## Candida albicans orf19.8656 Nucleoporin

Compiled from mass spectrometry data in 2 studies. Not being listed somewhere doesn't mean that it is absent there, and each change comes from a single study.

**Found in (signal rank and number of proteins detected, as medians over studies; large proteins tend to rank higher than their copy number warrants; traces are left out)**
- cultured cells  no. 2100 of 3300 (1 study)
- bone marrow-derived macrophages (Mus musculus with Candida albicans)  no. 5200 of 9300 (1 study)

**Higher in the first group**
- Lee medium vs YNB minimal medium [Candida albicans SC5314 cells]: 3.1x (n=4)